## ZEAMMB73_Zm00001d022383 (L-ascorbate peroxidase 2 cytosolic), Zea mays

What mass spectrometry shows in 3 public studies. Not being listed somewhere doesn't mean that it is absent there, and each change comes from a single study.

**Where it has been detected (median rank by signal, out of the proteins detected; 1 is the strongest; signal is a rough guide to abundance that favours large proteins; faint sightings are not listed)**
  callus: no. 120 of 1400 (1 study)
  embryo: no. 280 of 1700 (1 study)
  root: no. 1500 of 2200 (1 study)

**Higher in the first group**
  callus induced from immature embryo (one month) vs immature embryo — callus induced in culture from immature zygotic embryos of maize Tuxpeño VS-535 vs immature zygotic embryos of maize Tuxpeño VS-535 — 2.2x (n=3)
  water stress vs well-watered — leaves of drought-sensitive popcorn inbred line L61 (Zea mays var. everta) — quantified only in sensitive stressed (n=3)

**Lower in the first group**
  mature embryo vs immature embryo — mature zygotic embryos of maize Tuxpeño VS-535 vs immature zygotic embryos of maize Tuxpeño VS-535 — 1.6x (n=3)
  water stress vs well-watered — leaves of drought-tolerant popcorn inbred line L71 (Zea mays var. everta) — quantified only in tolerant irrigated (n=3)